## Homo sapiens Procollagen C-endopeptidase enhancer 2 (PCOLCE2) [Q9UKZ9]

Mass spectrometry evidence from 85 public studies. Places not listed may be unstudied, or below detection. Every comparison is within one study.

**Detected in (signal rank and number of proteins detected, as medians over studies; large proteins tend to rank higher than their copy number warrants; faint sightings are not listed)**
• NP/inner annulus fibrosus [no. 53 of 990 (1 study)]
• outer annulus fibrosus [no. 74 of 1500 (1 study)]
• nucleus pulposus [no. 56 of 830 (1 study)]
• inner annulus fibrosus [no. 63 of 970 (1 study)]
• intervertebral disc [no. 80 of 750 (2 studies, 61 to 99)]
• articular cartilage [no. 75 of 630 (3 studies, 64 to 130)]
• cartilage [no. 79 of 620 (1 study)]
• articular cartilage middle zone [no. 38 of 110 (1 study)]
• articular cartilage deep zone [no. 39 of 99 (1 study)]
• annulus fibrosus [no. 49 of 100 (1 study)]
• heart [no. 270 of 2500 (2 studies, 160 to 380)]
• aortic valve [no. 360 of 3800 (1 study)]
• cartilage chondrocytes [no. 360 of 3100 (1 study)]
• articular cartilage superficial zone [no. 71 of 120 (1 study)]
• carotid atherosclerotic plaque [no. 530 of 4400 (1 study)]
• mitral valve [no. 520 of 3000 (1 study)]
• articular chondrocytes [no. 830 of 7200 (1 study)]
• urine [no. 630 of 2200 (3 studies, 620 to 1800)]
• lens capsule [no. 350 of 680 (2 studies, 270 to 420)]
• mural thrombus [no. 720 of 1700 (1 study)]
• thoracic aorta [no. 1400 of 6800 (1 study)]
• sonicate fluid [no. 1200 of 2700 (1 study)]
• occipital artery [no. 1500 of 4200 (1 study)]
• intervertebral disc (Homo sapiens with Mycobacterium tuberculosis) [no. 930 of 1400 (1 study)]
• craniopharyngioma [no. 1600 of 3600 (1 study)]
• microglia [no. 2300 of 7200 (1 study)]
• temporal artery [no. 1900 of 4200 (1 study)]
• cultured adipocytes [no. 2400 of 6000 (1 study)]
• Merkel cell carcinoma xenograft tumor (Homo sapiens with Mus musculus) [no. 3400 of 11000 (1 study)]
• diffuse intrinsic pontine glioma cells [no. 2000 of 3800 (1 study)]
• iPSC-derived midbrain progenitor cells [no. 2700 of 6700 (1 study)]
• skin [no. 2300 of 4600 (2 studies, 2100 to 2500)]
• muscle-tendon tissue [no. 2000 of 3000 (1 study)]
• retinal pigment epithelium [no. 3100 of 7100 (1 study)]
• femoral artery [no. 2300 of 3600 (1 study)]
• subcutaneous adipose tissue [no. 2900 of 4800 (2 studies, 1800 to 3900)]
• induced neurons [no. 3800 of 7600 (1 study)]
• valve interstitial cells [no. 3800 of 7600 (1 study)]
• synovial membrane [no. 3700 of 7000 (1 study)]
• left atrium [no. 3300 of 5300 (1 study)]
• myocardium [no. 3700 of 6000 (1 study)]
• interventricular septum [no. 3800 of 5400 (1 study)]
• vertebra [no. 3900 of 5700 (1 study)]
• breast [no. 4500 of 7300 (1 study)]
• iPSC-derived retinal pigment epithelium [no. 4900 of 7600 (1 study)]
• BT-20 cells [no. 5300 of 8100 (1 study)]
• iPSC-derived cardiomyocytes [no. 6300 of 11000 (1 study)]

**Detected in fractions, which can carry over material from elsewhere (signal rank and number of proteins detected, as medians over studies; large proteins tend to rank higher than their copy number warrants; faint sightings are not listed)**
• HEK293T cells, culture medium [no. 77 of 1600 (1 study)]
• articular cartilage explants, culture medium [no. 46 of 460 (1 study)]
• ASC52telo cells, extracellular vesicles [no. 200 of 3700 (1 study)]
• Kelly cells, culture medium [no. 120 of 690 (1 study)]
• palmar fascia, decellularized extracellular matrix [no. 98 of 430 (1 study)]
• NB-19 cells, culture medium [no. 140 of 750 (1 study)]
• adipocytes, culture medium [no. 210 of 1600 (1 study)]
• osteochondral explant culture medium, culture medium [no. 120 of 450 (1 study)]
• 1411H cells, culture medium [no. 190 of 990 (1 study)]
• aortic valve, core matrisome extract [no. 190 of 740 (1 study)]
• lung cancer cell lines, culture medium [no. 490 of 4100 (1 study)]
• PANC-1 cells, culture medium [no. 290 of 1200 (1 study)]
• Expi293F cells, extracellular vesicles [no. 480 of 2900 (1 study)]
• blood plasma, depleted of abundant proteins [no. 500 of 3000 (3 studies, 410 to 860)]
• HEK293 cells, culture medium [no. 450 of 1900 (2 studies, 240 to 660)]
• A549 cells, culture medium [no. 670 of 2900 (2 studies, 260 to 1100)]
• SW480 cells, culture medium [no. 600 of 2200 (1 study)]
• cancer-associated fibroblasts, culture medium [no. 1000 of 4100 (1 study)]
• pancreatic cancer cell lines, culture medium [no. 1100 of 4100 (1 study)]
• LS1034 cells, culture medium [no. 1400 of 5700 (1 study)]
• colorectal cancer cell lines, culture medium [no. 1200 of 4100 (1 study)]

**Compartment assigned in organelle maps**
• nucleus (UniProt gives secreted) [iNeurons]

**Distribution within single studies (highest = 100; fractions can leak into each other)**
• white adipose tissue 100, stromal vascular fraction 62, adipocytes 35
• lung cancer cell lines culture medium 100, cancer-associated fibroblasts culture medium 50, pancreatic cancer cell lines culture medium 44, colorectal cancer cell lines culture medium 42
• fractions of aorta: heparin cation exchange peak 100, anion exchange late peak 22, whole extract 17

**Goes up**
• adipocytes differentiated in culture from stromal vascular fraction cells of human subcutaneous adipose tissue | rosiglitazone vs solvent control | quantified only in rosiglitazone (n=7)
• human HT-1080 fibrosarcoma cells | RSL3 vs vehicle (DMSO) | 2.2x (n=3)
• human Huh7 hepatoma cells | MERS-CoV infection (24 h) vs mock | 1.6x (n=3)
• human Huh7 hepatoma cells | 10 mM FAC vs untreated | 2.2x (n=4)
• human Huh7 hepatoma cells | 1 mM FAC with copper vs untreated | 1.6x (n=4)
• human Huh7 hepatoma cells | 10 mM FAC with copper vs untreated | 2.2x (n=4)
• human iPSC-derived cells carrying doxycycline-inducible NGN2, cultured feeder-free | day 7 of neuronal induction vs undifferentiated iPSCs | quantified only in Day 7 neurons (n=3)
• human iPSC-derived cells carrying doxycycline-inducible NGN2, cultured feeder-free | day 14 of neuronal induction vs undifferentiated iPSCs | quantified only in Day 14 neurons (n=3)
• human KOLF2.1J iPSCs differentiated into neurons in culture | day 3 of neuronal differentiation vs undifferentiated iPSCs | 4.8x (n=5)
• human KOLF2.1J iPSCs differentiated into neurons in culture | day 7 of neuronal differentiation vs undifferentiated iPSCs | 2x (n=5)
• human KOLF2.1J iPSCs differentiated into neurons in culture | day 10 of neuronal differentiation vs undifferentiated iPSCs | 1.9x (n=5)
• human KOLF2.1J iPSCs differentiated into neurons in culture | day 14 of neuronal differentiation vs undifferentiated iPSCs | 1.9x (n=5); this study has 2 more such comparisons
• human ReNcell neural stem cells differentiated into neurons | day 18 vs day 0 of neuronal induction, 2D culture | 1.6x (n=2)
• human ReNcell neural stem cells differentiated into neurons | day 3 vs day 0 of neuronal induction, 3D culture | 1.6x (n=2)
• human ReNcell neural stem cells differentiated into neurons | day 8 vs day 0 of neuronal induction, 3D culture | 2x (n=2)
• human ReNcell neural stem cells differentiated into neurons | day 18 vs day 0 of neuronal induction, 3D culture | 2.8x (n=2)
• tissue-engineered human veins | reconditioning with whole blood vs decellularized | 1.3x (n=15)
• human WaGa Merkel cell carcinoma cells | TA shRNA knockdown vs wild type (10 days) | 2.2x (n=3)

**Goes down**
• surgically resected breast tissue from patients with triple-negative breast cancer | triple-negative breast tumor vs matched adjacent non-tumor tissue | 3.2x (n=9)
• secretome (conditioned medium) of human Huh-7 cells | 5 uM alpha-amanitin (24 h) vs DMSO control | 2.2x (n=2)
• human induced pluripotent stem cell-derived retinal pigment epithelium monolayers | 12 h after enzymatic dissociation vs undissociated monolayer | 3x (n=3)
• human induced pluripotent stem cell-derived retinal pigment epithelium monolayers | 48 h after enzymatic dissociation vs undissociated monolayer | 2.9x (n=3)
• in vitro differentiated human SGBS adipocytes | 10 µM TBBPA vs DMSO (8 days) | 1.6x (n=4)
• in vitro differentiated human SGBS adipocytes | 10 µM TCBPA vs DMSO (8 days) | 1.8x (n=4)
• sonicate fluid from arthroplasty components removed at revision surgery from people | periprosthetic joint infection vs non-infectious arthroplasty failure | 2.3x (n=24)

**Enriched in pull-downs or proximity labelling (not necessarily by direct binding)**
• culture medium of human 293T cells | biotinylated glycoproteins vs non-biotinylated background, TECPR2 mutant cells | 31x (n=4)
• streptavidin pull-downs of newly synthesized extracellular matrix proteins from human NCI-H358 lung carcinoma cells grown in decellularized rat lung scaffolds | Ac4GalNAz-labelled pull-down vs vehicle (DMSO) pull-down | quantified only in scaffold Ac4GalNAz (n=3)

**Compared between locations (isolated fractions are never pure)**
• guanidine-HCl extracts of thoracic aortic aneurysm tissue from patients | heparin cation exchange peak vs protein extract | 4.7x higher (n=4)
• Homo sapiens | subacromial bursa vs supraspinatus tendon | 2.9x lower (n=7)
• Homo sapiens | whole adipose tissue vs stromal vascular fraction | 1.7x higher (n=7)

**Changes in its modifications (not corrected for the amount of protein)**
• S117 and/or S118 phosphorylation (Q9UKZ9): human retinal pigment epithelial cells | okadaic acid vs untreated | 1.4x lower (n=3)